Title: Nuclear transport factor 2 (PF3D7_1412300), Plasmodium falciparum

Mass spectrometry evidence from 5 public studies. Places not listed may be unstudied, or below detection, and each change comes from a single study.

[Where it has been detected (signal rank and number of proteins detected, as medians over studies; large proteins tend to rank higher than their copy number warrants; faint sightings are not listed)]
• cultured cells  rank 230 of 3800 (2 studies, 220 to 240)
• stage V gametocytes  rank 190 of 2300 (1 study)
• asexual blood stage (Plasmodium falciparum with Homo sapiens)  rank 360 of 5900 (1 study)
• cultured cells (Plasmodium falciparum with Homo sapiens)  rank 450 of 2600 (1 study)
• gametocytes  rank 1400 of 4300 (1 study)